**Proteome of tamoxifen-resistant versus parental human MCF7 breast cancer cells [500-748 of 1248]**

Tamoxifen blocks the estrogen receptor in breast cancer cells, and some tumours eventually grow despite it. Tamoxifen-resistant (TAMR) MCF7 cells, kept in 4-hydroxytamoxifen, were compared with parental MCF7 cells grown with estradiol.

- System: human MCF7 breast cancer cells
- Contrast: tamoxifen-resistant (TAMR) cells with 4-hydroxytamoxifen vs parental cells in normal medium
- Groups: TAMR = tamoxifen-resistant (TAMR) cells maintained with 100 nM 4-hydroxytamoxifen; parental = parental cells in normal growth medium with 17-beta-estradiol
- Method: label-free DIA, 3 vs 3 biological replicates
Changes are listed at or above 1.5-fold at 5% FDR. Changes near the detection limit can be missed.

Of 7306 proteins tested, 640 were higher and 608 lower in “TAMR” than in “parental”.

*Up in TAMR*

| gene name | name | fold | replicates agreeing |
| --- | --- | --- | --- |
| QPCTL | Glutaminyl-peptide cyclotransferase-like protein | 2.1x | 3/3 |
| MTCH1 | Mitochondrial carrier homolog 1 | 2.1x | 3/3 |
| MAGI1 | Membrane-associated guanylate kinase, WW and PDZ domain-containing protein 1 | 2.1x | 3/3 |
| TPM4 | Tropomyosin alpha-4 chain | 2.1x | 3/3 |
| BCAM | Basal cell adhesion molecule | 2.1x | 3/3 |
| EPB41L5 | Band 4.1-like protein 5 | 2.1x | 3/3 |
| RBM41 | RNA-binding protein 41 | 2.1x | 3/3 |
| TAOK3 | Serine/threonine-protein kinase TAO3 | 2.1x | 3/3 |
| CTDSP1 | Carboxy-terminal domain RNA polymerase II polypeptide A small phosphatase 1 | 2.1x | 3/3 |
| ARPC1A | Actin-related protein 2/3 complex subunit 1A | 2.1x | 3/3 |
| REEP5 | Receptor expression-enhancing protein 5 | 2.1x | 3/3 |
| VMA21 | Vacuolar ATPase assembly integral membrane protein VMA21 | 2.1x | 3/3 |
| GALM | Galactose mutarotase | 2.1x | 3/3 |
| EOLA1/EOLA2 | Protein EOLA1 | 2.1x | 3/3 |
| FAM3A | Protein FAM3A | 2.1x | 3/3 |
| RIPOR1 | Rho family-interacting cell polarization regulator 1 | 2.1x | 3/3 |
| TMEM41A | Transmembrane protein 41A | 2.1x | 3/3 |
| TEAD3 | Transcriptional enhancer factor TEF-5 | 2.1x | 3/3 |
| LRATD2 | Protein LRATD2 | 2.1x | 3/3 |
| THEM6 | Protein THEM6 | 2.1x | 3/3 |
| SLCO4A1 | Solute carrier organic anion transporter family member 4A1 | 2.1x | 3/3 |
| TMEM263 | Transmembrane protein 263 | 2.1x | 3/3 |
| ARHGAP39 | Rho GTPase-activating protein 39 | 2x | 3/3 |
| NANS | N-acetylneuraminate-9-phosphate synthase | 2x | 3/3 |
| NUDT7 | Peroxisomal coenzyme A diphosphatase NUDT7 | 2x | 3/3 |
| GKAP1 | G kinase-anchoring protein 1 | 2x | 3/3 |
| NINJ1 | Ninjurin-1 | 2x | 3/3 |
| TAPBP | Tapasin | 2x | 3/3 |
| SLC35A1 | CMP-sialic acid transporter | 2x | 3/3 |
| ARL2BP | ADP-ribosylation factor-like protein 2-binding protein | 2x | 3/3 |
| GAPDH | Glyceraldehyde-3-phosphate dehydrogenase | 2x | 3/3 |
| ATP1B3 | Sodium/potassium-transporting ATPase subunit beta-3 | 2x | 3/3 |
| TJAP1 | Tight junction-associated protein 1 | 2x | 3/3 |
| CLPTM1L | Lipid scramblase CLPTM1L | 2x | 3/3 |
| SLC6A6 | Sodium- and chloride-dependent taurine transporter | 2x | 3/3 |
| CYB5R1 | NADH-cytochrome b5 reductase 1 | 2x | 3/3 |
| PHB2 | Prohibitin-2 | 2x | 3/3 |
| RXRB | Retinoic acid receptor RXR-beta | 2x | 3/3 |
| NEDD4L | E3 ubiquitin-protein ligase NEDD4-like | 2x | 3/3 |
| MTM1 | Myotubularin | 2x | 3/3 |
| DDAH2 | Putative hydrolase DDAH2 | 2x | 3/3 |
| LAMC1 | Laminin subunit gamma-1 | 2x | 3/3 |
| PCBP4 | Poly(rC)-binding protein 4 | 2x | 3/3 |
| SCCPDH | Saccharopine dehydrogenase-like oxidoreductase | 2x | 3/3 |
| ITGB4 | Integrin beta-4 | 2x | 3/3 |
| HSPA1A/HSPA1B | Heat shock 70 kDa protein 1A | 2x | 3/3 |
| GOLGA1 | Golgin subfamily A member 1 | 2x | 3/3 |
| SDCBP | Syntenin-1 | 2x | 3/3 |
| MAPKAP1 | Target of rapamycin complex 2 subunit MAPKAP1 | 2x | 3/3 |
| KIF1A | Kinesin-like protein KIF1A | 2x | 3/3 |
| FREM2 | FRAS1-related extracellular matrix protein 2 | 2x | 3/3 |
| AKAP1 | A-kinase anchor protein 1, mitochondrial | 2x | 3/3 |
| TBC1D1 | TBC1 domain family member 1 | 2x | 3/3 |
| GALNT14 | Polypeptide N-acetylgalactosaminyltransferase 14 | 2x | 3/3 |
| CKAP4 | Cytoskeleton-associated protein 4 | 2x | 3/3 |
| PTPMT1 | Phosphatidylglycerophosphatase and protein-tyrosine phosphatase 1 | 2x | 3/3 |
| SLC44A2 | Choline transporter-like protein 2 | 1.9x | 3/3 |
| GCAT | 2-amino-3-ketobutyrate coenzyme A ligase, mitochondrial | 1.9x | 3/3 |
| C6orf89 | Bombesin receptor-activated protein C6orf89 | 1.9x | 3/3 |
| SHANK2 | SH3 and multiple ankyrin repeat domains protein 2 | 1.9x | 3/3 |
| USP5 | Ubiquitin carboxyl-terminal hydrolase 5 | 1.9x | 3/3 |
| UTRN | Utrophin | 1.9x | 3/3 |
| ZNF335 | Zinc finger protein 335 | 1.9x | 3/3 |
| CUL4B | Cullin-4B | 1.9x | 3/3 |
| PHB1 | Prohibitin 1 | 1.9x | 3/3 |
| AIFM1 | Apoptosis-inducing factor 1, mitochondrial | 1.9x | 3/3 |
| SLC12A7 | Solute carrier family 12 member 7 | 1.9x | 3/3 |
| CCDC127 | Coiled-coil domain-containing protein 127 | 1.9x | 3/3 |
| GAMT | Guanidinoacetate N-methyltransferase | 1.9x | 3/3 |
| NOP2 | 28S rRNA (cytosine(4447)-C(5))-methyltransferase | 1.9x | 3/3 |
| UNC13B | Protein unc-13 homolog B | 1.9x | 3/3 |
| PGRMC1 | Membrane-associated progesterone receptor component 1 | 1.9x | 3/3 |
| MAGEF1 | Melanoma-associated antigen F1 | 1.9x | 3/3 |
| MTFR1L | Mitochondrial fission regulator 1-like | 1.9x | 3/3 |
| PHF2 | Lysine-specific demethylase PHF2 | 1.9x | 3/3 |
| POGLUT1 | Protein O-glucosyltransferase 1 | 1.9x | 3/3 |
| TAP1 | Antigen peptide transporter 1 | 1.9x | 3/3 |
| GRB7 | Growth factor receptor-bound protein 7 | 1.9x | 3/3 |
| UNC93B1 | Protein unc-93 homolog B1 | 1.9x | 3/3 |
| XPA | DNA repair protein complementing XP-A cells | 1.9x | 3/3 |
| XIAP | E3 ubiquitin-protein ligase XIAP | 1.9x | 3/3 |
| CES2 | Cocaine esterase | 1.9x | 3/3 |
| ATN1 | Atrophin-1 | 1.9x | 3/3 |
| BDH1 | D-beta-hydroxybutyrate dehydrogenase, mitochondrial | 1.9x | 3/3 |
| MARS2 | Methionine--tRNA ligase, mitochondrial | 1.9x | 3/3 |
| STXBP1 | Syntaxin-binding protein 1 | 1.9x | 3/3 |
| SVIP | Small VCP/p97-interacting protein | 1.9x | 3/3 |
| SCRN3 | Secernin-3 | 1.9x | 3/3 |
| AP1S3 | AP-1 complex subunit sigma-3 | 1.9x | 3/3 |
| KIAA0513 | Uncharacterized protein KIAA0513 | 1.9x | 3/3 |
| PALLD | Palladin | 1.9x | 3/3 |
| ABHD17C | Alpha/beta hydrolase domain-containing protein 17C | 1.9x | 3/3 |
| ANKRD34A | Ankyrin repeat domain-containing protein 34A | 1.9x | 3/3 |
| LPCAT1 | Lysophosphatidylcholine acyltransferase 1 | 1.9x | 3/3 |
| PRUNE1 | Exopolyphosphatase PRUNE1 | 1.9x | 3/3 |
| RAPGEF1 | Rap guanine nucleotide exchange factor 1 | 1.9x | 3/3 |
| BTBD9 | BTB/POZ domain-containing protein 9 | 1.9x | 3/3 |
| TRIM32 | E3 ubiquitin-protein ligase TRIM32 | 1.8x | 3/3 |
| NIP7 | 60S ribosome subunit biogenesis protein NIP7 homolog | 1.8x | 3/3 |
| TXNRD1 | Thioredoxin reductase 1, cytoplasmic | 1.8x | 3/3 |
| TCEAL1 | Transcription elongation factor A protein-like 1 | 1.8x | 3/3 |
| DMAC1 | Distal membrane-arm assembly complex protein 1 | 1.8x | 3/3 |
| SLC25A5 | ADP/ATP translocase 2 | 1.8x | 3/3 |
| HOOK3 | Protein Hook homolog 3 | 1.8x | 3/3 |
| NUDT8 | Mitochondrial coenzyme A diphosphatase NUDT8 | 1.8x | 3/3 |
| CETN2 | Centrin-2 | 1.8x | 3/3 |
| PACSIN3 | Protein kinase C and casein kinase substrate in neurons protein 3 | 1.8x | 3/3 |
| PLEKHA3 | Pleckstrin homology domain-containing family A member 3 | 1.8x | 3/3 |
| GPT2 | Alanine aminotransferase 2 | 1.8x | 3/3 |
| CNST | Consortin | 1.8x | 3/3 |
| CYFIP2 | Cytoplasmic FMR1-interacting protein 2 | 1.8x | 3/3 |
| FMC1 | Protein FMC1 homolog | 1.8x | 3/3 |
| CHD3 | Chromodomain-helicase-DNA-binding protein 3 | 1.8x | 3/3 |
| GSR | Glutathione reductase, mitochondrial | 1.8x | 3/3 |
| JPH1 | Junctophilin-1 | 1.8x | 3/3 |
| AGTPBP1 | Cytosolic carboxypeptidase 1 | 1.8x | 3/3 |
| AGPAT1 | 1-acyl-sn-glycerol-3-phosphate acyltransferase alpha | 1.8x | 3/3 |
| PLEKHF2 | Pleckstrin homology domain-containing family F member 2 | 1.8x | 3/3 |
| ALDH6A1 | Methylmalonate-semialdehyde/malonate-semialdehyde dehydrogenase [acylating], mitochondrial | 1.8x | 3/3 |
| OPTN | Optineurin | 1.8x | 3/3 |
| CDCA3 | Cell division cycle-associated protein 3 | 1.8x | 3/3 |
| TIGD5 | Tigger transposable element-derived protein 5 | 1.8x | 3/3 |
| FBXO38 | F-box only protein 38 | 1.8x | 3/3 |
| ITPR3 | Inositol 1,4,5-trisphosphate-gated calcium channel ITPR3 | 1.8x | 3/3 |

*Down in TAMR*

| gene name | protein | fold | replicates agreeing |
| --- | --- | --- | --- |
| RETSAT | All-trans-retinol 13,14-reductase | 2.1x | 3/3 |
| PALS2 | Protein PALS2 | 2.1x | 3/3 |
| SULF2 | Extracellular sulfatase Sulf-2 | 2.1x | 3/3 |
| RTCA | RNA 3'-terminal phosphate cyclase | 2.1x | 3/3 |
| L1RE1 | LINE-1 retrotransposable element ORF1 protein | 2.1x | 3/3 |
| NT5DC3 | 5'-nucleotidase domain-containing protein 3 | 2.1x | 3/3 |
| TMEM106B | Transmembrane protein 106B | 2.1x | 3/3 |
| RHBDF2 | Inactive rhomboid protein 2 | 2.1x | 3/3 |
| SH3PXD2B | SH3 and PX domain-containing protein 2B | 2.1x | 3/3 |
| SLC16A1 | Monocarboxylate transporter 1 | 2.1x | 3/3 |
| CRABP2 | Cellular retinoic acid-binding protein 2 | 2.1x | 3/3 |
| LMNA | Prelamin-A/C | 2.1x | 3/3 |
| EPB41L2 | Band 4.1-like protein 2 | 2.1x | 3/3 |
| TCIRG1 | V-type proton ATPase 116 kDa subunit a 3 | 2.1x | 3/3 |
| ESPN | Espin | 2.1x | 3/3 |
| GALC | Galactocerebrosidase | 2.1x | 3/3 |
| GALE | UDP-glucose 4-epimerase | 2x | 3/3 |
| GBP2 | Guanylate-binding protein 2 | 2x | 3/3 |
| POLR1H | DNA-directed RNA polymerase I subunit RPA12 | 2x | 3/3 |
| FHOD1 | FH1/FH2 domain-containing protein 1 | 2x | 3/3 |
| CRELD2 | Protein disulfide isomerase CRELD2 | 2x | 3/3 |
| NUMBL | Numb-like protein | 2x | 3/3 |
| STAT1 | Signal transducer and activator of transcription 1-alpha/beta | 2x | 3/3 |
| OSBPL5 | Oxysterol-binding protein-related protein 5 | 2x | 3/3 |
| BZW2 | eIF5-mimic protein 1 | 2x | 3/3 |
| FRA10AC1 | Protein FRA10AC1 | 2x | 3/3 |
| MTCL2 | Microtubule cross-linking factor 2 | 2x | 3/3 |
| SREK1IP1 | Protein SREK1IP1 | 2x | 3/3 |
| CD47 | Leukocyte surface antigen CD47 | 2x | 3/3 |
| AHDC1 | Transcription factor Gibbin | 2x | 3/3 |
| TLN2 | Talin-2 | 2x | 3/3 |
| ITGB5 | Integrin beta-5 | 2x | 3/3 |
| NOTCH1 | Neurogenic locus notch homolog protein 1 | 2x | 3/3 |
| VPS36 | Vacuolar protein-sorting-associated protein 36 | 2x | 3/3 |
| SEC14L2 | SEC14-like protein 2 | 2x | 2/2 |
| CAMKK1 | Calcium/calmodulin-dependent protein kinase kinase 1 | 2x | 3/3 |
| CD276 | CD276 antigen | 2x | 3/3 |
| POLR3G | DNA-directed RNA polymerase III subunit RPC7 | 2x | 3/3 |
| TTC39C | Tetratricopeptide repeat protein 39C | 2x | 3/3 |
| ZNRF1 | E3 ubiquitin-protein ligase ZNRF1 | 2x | 2/2 |
| ARHGEF10 | Rho guanine nucleotide exchange factor 10 | 2x | 3/3 |
| SPTBN1 | Spectrin beta chain, non-erythrocytic 1 | 2x | 3/3 |
| FNDC3A | Fibronectin type-III domain-containing protein 3A | 2x | 3/3 |
| CD99 | CD99 antigen | 2x | 3/3 |
| SPIN4 | Spindlin-4 | 2x | 3/3 |
| CEP97 | Centrosomal protein of 97 kDa | 2x | 3/3 |
| PRKAR1B | cAMP-dependent protein kinase type I-beta regulatory subunit | 2x | 3/3 |
| MPG | DNA-3-methyladenine glycosylase | 2x | 3/3 |
| ARHGEF17 | Rho guanine nucleotide exchange factor 17 | 2x | 3/3 |
| RNF2 | E3 ubiquitin-protein ligase RING2 | 2x | 3/3 |
| TMEM120A | Transmembrane protein 120A | 2x | 3/3 |
| JARID2 | Protein Jumonji | 1.9x | 3/3 |
| DESI2 | Deubiquitinase DESI2 | 1.9x | 2/2 |
| ANGEL1 | Protein angel homolog 1 | 1.9x | 3/3 |
| SEPTIN10 | Septin-10 | 1.9x | 3/3 |
| CNNM2 | Metal transporter CNNM2 | 1.9x | 3/3 |
| GEN1 | Flap endonuclease GEN homolog 1 | 1.9x | 3/3 |
| C6orf132 | Uncharacterized protein C6orf132 | 1.9x | 3/3 |
| YAP1 | Transcriptional coactivator YAP1 | 1.9x | 3/3 |
| NPR3 | Atrial natriuretic peptide receptor 3 | 1.9x | 3/3 |
| PPOX | Protoporphyrinogen oxidase | 1.9x | 3/3 |
| EIF2AK2 | Interferon-induced, double-stranded RNA-activated protein kinase | 1.9x | 3/3 |
| HELZ2 | 3'-5' exoribonuclease HELZ2 | 1.9x | 3/3 |
| CTSB | Cathepsin B | 1.9x | 3/3 |
| IFIH1 | Interferon-induced helicase C domain-containing protein 1 | 1.9x | 3/3 |
| DDAH1 | N(G),N(G)-dimethylarginine dimethylaminohydrolase 1 | 1.9x | 3/3 |
| ELF1 | ETS-related transcription factor Elf-1 | 1.9x | 3/3 |
| ATP13A1 | Endoplasmic reticulum transmembrane helix translocase | 1.9x | 3/3 |
| VANGL1 | Vang-like protein 1 | 1.9x | 3/3 |
| RAB25 | Ras-related protein Rab-25 | 1.9x | 3/3 |
| CEP55 | Centrosomal protein of 55 kDa | 1.9x | 3/3 |
| MAN2C1 | Alpha-mannosidase 2C1 | 1.9x | 3/3 |
| WDR35 | WD repeat-containing protein 35 | 1.9x | 2/2 |
| LGALSL | Galectin-related protein | 1.9x | 3/3 |
| MIS18A | Protein Mis18-alpha | 1.9x | 3/3 |
| ZNF185 | Zinc finger protein 185 | 1.9x | 3/3 |
| DIAPH3 | Protein diaphanous homolog 3 | 1.9x | 3/3 |
| JMY | Junction-mediating and -regulatory protein | 1.9x | 3/3 |
| EML3 | Echinoderm microtubule-associated protein-like 3 | 1.9x | 3/3 |
| ASDURF | ASNSD1 upstream open reading frame protein | 1.9x | 3/3 |
| FEZ2 | Fasciculation and elongation protein zeta-2 | 1.9x | 3/3 |
| SYAP1 | Synapse-associated protein 1 | 1.9x | 3/3 |
| FRMD8 | FERM domain-containing protein 8 | 1.9x | 3/3 |
| PNKP | Bifunctional polynucleotide phosphatase/kinase | 1.9x | 3/3 |
| EPS15L1 | Epidermal growth factor receptor substrate 15-like 1 | 1.9x | 3/3 |
| TMX4 | Thioredoxin-related transmembrane protein 4 | 1.9x | 3/3 |
| DMD | Dystrophin | 1.8x | 2/2 |
| STOM | Stomatin | 1.8x | 3/3 |
| PYROXD2 | Pyridine nucleotide-disulfide oxidoreductase domain-containing protein 2 | 1.8x | 2/2 |
| HLCS | Biotin--protein ligase | 1.8x | 3/3 |
| SNX24 | Sorting nexin-24 | 1.8x | 3/3 |
| CBX3 | Chromobox protein homolog 3 | 1.8x | 3/3 |
| RELL1 | RELT-like protein 1 | 1.8x | 3/3 |
| CASP8 | Caspase-8 | 1.8x | 3/3 |
| KLC1 | Kinesin light chain 1 | 1.8x | 3/3 |
| GMIP | GEM-interacting protein | 1.8x | 3/3 |
| PLEKHO2 | Pleckstrin homology domain-containing family O member 2 | 1.8x | 2/2 |
| UXT | Protein UXT | 1.8x | 3/3 |
| CDC25B | M-phase inducer phosphatase 2 | 1.8x | 3/3 |
| TRMT10A | tRNA methyltransferase 10 homolog A | 1.8x | 3/3 |
| FOCAD | Focadhesin | 1.8x | 3/3 |
| ARMT1 | Damage-control phosphatase ARMT1 | 1.8x | 3/3 |
| PPFIBP1 | Liprin-beta-1 | 1.8x | 3/3 |
| SLC27A3 | Long-chain fatty acid transport protein 3 | 1.8x | 3/3 |
| DLG5 | Disks large homolog 5 | 1.8x | 3/3 |
| GMPR | GMP reductase 1 | 1.8x | 2/2 |
| CSRP1 | Cysteine and glycine-rich protein 1 | 1.8x | 3/3 |
| BCL7A | B-cell CLL/lymphoma 7 protein family member A | 1.8x | 3/3 |
| TRIM3 | Tripartite motif-containing protein 3 | 1.8x | 3/3 |
| WDR62 | WD repeat-containing protein 62 | 1.8x | 3/3 |
| CDAN1 | Codanin-1 | 1.8x | 3/3 |
| QSOX1 | Sulfhydryl oxidase 1 | 1.8x | 3/3 |
| ANKRD39 | Ankyrin repeat domain-containing protein 39 | 1.8x | 3/3 |
| YARS2 | Tyrosine--tRNA ligase, mitochondrial | 1.8x | 3/3 |
| FBXL6 | F-box/LRR-repeat protein 6 | 1.8x | 3/3 |
| TRIM36 | E3 ubiquitin-protein ligase TRIM36 | 1.8x | 3/3 |
| PIMREG | Protein PIMREG | 1.8x | 3/3 |
| HS1BP3 | HCLS1-binding protein 3 | 1.8x | 3/3 |
| SPAG5 | Sperm-associated antigen 5 | 1.8x | 3/3 |
| RASAL2 | Ras GTPase-activating protein nGAP | 1.8x | 3/3 |
| CCNB1 | G2/mitotic-specific cyclin-B1 | 1.8x | 3/3 |
| MEAK7 | MTOR-associated protein MEAK7 | 1.8x | 3/3 |
| NECTIN1 | Nectin-1 | 1.8x | 3/3 |
| ST7 | Suppressor of tumorigenicity 7 protein | 1.8x | 3/3 |
| CLDN3 | Claudin-3 | 1.8x | 3/3 |